Hbb, Hemoglobin subunit beta-1 in Rattus norvegicus

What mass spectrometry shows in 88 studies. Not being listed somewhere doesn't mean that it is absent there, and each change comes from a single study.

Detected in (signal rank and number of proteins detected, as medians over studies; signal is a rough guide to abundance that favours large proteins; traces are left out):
- heart primordium	no. 2 of 7200 (1 study)
- primitive heart tube	no. 2 of 7100 (1 study)
- blood	no. 1 of 1400 (1 study)
- liver	no. 2 of 2900 (12 studies, middle half 1 to 35)
- lung	no. 3 of 5100 (3 studies, 1 to 7)
- cochlea	no. 2 of 2000 (1 study)
- prostate	no. 6 of 3900 (1 study)
- spleen	no. 5 of 2600 (1 study)
- cerebellum molecular layer	no. 7 of 5100 (1 study)
- kidney	no. 8 of 4000 (6 studies, 1 to 140)
- colon	no. 7 of 1800 (1 study)
- cerebellar white matter	no. 13 of 4900 (1 study)
- testis	no. 10 of 2900 (3 studies, 1 to 52)
- periodontal ligament	no. 3 of 190 (1 study)
- submandibular gland	no. 15 of 4700 (1 study)
- bronchoalveolar lavage fluid	no. 5 of 470 (1 study)
- heart	no. 13 of 2100 (11 studies, middle half 2 to 80)
- muscle	no. 12 of 1400 (1 study)
- ovary	no. 20 of 2400 (1 study)
- right atrium	no. 39 of 5700 (1 study)
- left atrium	no. 42 of 5600 (1 study)
- heart left ventricle	no. 42 of 3300 (5 studies, 2 to 89)
- spinal cord	no. 58 of 5700 (4 studies, 3 to 120)
- right ventricle	no. 54 of 3200 (2 studies, 22 to 86)
- heart ventricle	no. 45 of 2100 (1 study)
- left ventricle	no. 81 of 5400 (1 study)
- brain	no. 64 of 3000 (6 studies, 1 to 130)
- biotube graft	no. 51 of 1600 (1 study)
- plantaris muscle	no. 47 of 1100 (1 study)
- tibialis anterior muscle	no. 37 of 640 (1 study)
- blood plasma	no. 47 of 650 (2 studies, 13 to 81)
- gastrocnemius muscle	no. 41 of 400 (1 study)
- skin	no. 66 of 780 (1 study)
- retina	no. 68 of 520 (2 studies, 19 to 120)
- hippocampus	no. 190 of 3600 (8 studies, middle half 63 to 330)
- spinal dorsal horn	no. 170 of 1700 (1 study)
- skeletal muscle	no. 230 of 2600 (2 studies, 63 to 390)
- ependymal cells	no. 190 of 1100 (1 study)
- urine	no. 320 of 1900 (1 study)
- tendon	no. 140 of 220 (1 study)
- saliva	no. 180 of 360 (1 study)
- cerebrospinal fluid	no. 260 of 480 (1 study)
- lateral septum	no. 760 of 3800 (1 study)
- cardiomyocytes	no. 1800 of 4200 (2 studies, 910 to 2600)
- Sertoli cells	no. 2200 of 4400 (1 study)
- frontal cortex	no. 3200 of 4800 (1 study)

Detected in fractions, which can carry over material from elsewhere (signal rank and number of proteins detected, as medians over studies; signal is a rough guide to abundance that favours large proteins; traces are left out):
- BxPC-3 cells, extracellular vesicles (Homo sapiens with Rattus norvegicus)	no. 7 of 960 (1 study)
- blood plasma, depleted of abundant proteins	no. 35 of 270 (3 studies, 30 to 220)
- prefrontal cortex, synaptosomes	no. 110 of 1800 (1 study)
- prefrontal cortex, cytosol	no. 130 of 1200 (2 studies, 130 to 140)
- kidney, mitochondria	no. 120 of 810 (1 study)
- spleen, extracellular matrix extract	no. 97 of 480 (1 study)
- brain, synaptic vesicles	no. 290 of 2300 (2 studies, 240 to 340)
- forebrain, nucleus	no. 250 of 850 (1 study)
- prefrontal cortex, non-synaptic mitochondria	no. 290 of 960 (1 study)
- outer renal cortex, depleted of abundant proteins	no. 400 of 1500 (1 study)
- juxtamedullary renal cortex, depleted of abundant proteins	no. 410 of 1500 (1 study)
- cultured neurons, membranes	no. 620 of 2300 (1 study)

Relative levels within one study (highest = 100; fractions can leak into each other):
- heart 100, spleen 80, lung 57, skeletal muscle 30, down to testis 13
- lung 100, kidney 5, skeletal muscle 1, testis 1
- liver 100, kidney 70, brain 50, testis 27

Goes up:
- 4 h after 13.5 min ischemia-reperfusion vs early time point, without preconditioning [left ventricular myocardium of adult male Sprague-Dawley rats]: 2.4x (n=8)
- 3 h after oleic acid vs before treatment [lung tissue of rats]: 1.6x (n=3)

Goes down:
- 15 days vs day of myocardial infarction, untreated [heart tissue of rats]: 1.5x (n=3)
- Tbx18 transduction vs GFP transduction [neonatal rat ventricular myocytes in culture]: 1.4x (n=5)

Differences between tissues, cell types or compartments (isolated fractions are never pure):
- synaptic vesicle fraction vs synaptosome fraction [Rattus norvegicus brain]: 2.1x lower (n=3)
- brain vs liver [Rattus norvegicus]: 1.9x lower (n=3)
- defect callus with scaffold vs contralateral bone, non-diabetic rats, 21 days [femoral bone tissue of rats]: 1.8x lower (n=4)
- defect callus with scaffold vs contralateral bone, diabetic rats, 21 days [femoral bone tissue of rats]: 1.4x lower (n=4)
- kidney vs lung [Rattus norvegicus]: 2.8x lower (n=8, technical repeats)
- liver vs brain [Rattus norvegicus]: 2x higher (n=8, technical repeats)
- lung vs kidney [Rattus norvegicus]: 19x higher (n=4)
- skeletal muscle vs liver, both fresh frozen [Rattus norvegicus]: 2.7x lower (n=4)
- skeletal muscle vs heart [Rattus norvegicus]: 2.8x lower (n=8, technical repeats)
- leg muscle vs kidney [Rattus norvegicus]: 3.2x lower (n=4)
- testis vs liver, both fresh frozen [Rattus norvegicus]: 2.6x lower (n=4)
- testis vs kidney [Rattus norvegicus]: 19x lower (n=4)
- testis vs liver [Rattus norvegicus]: 3.5x lower (n=3)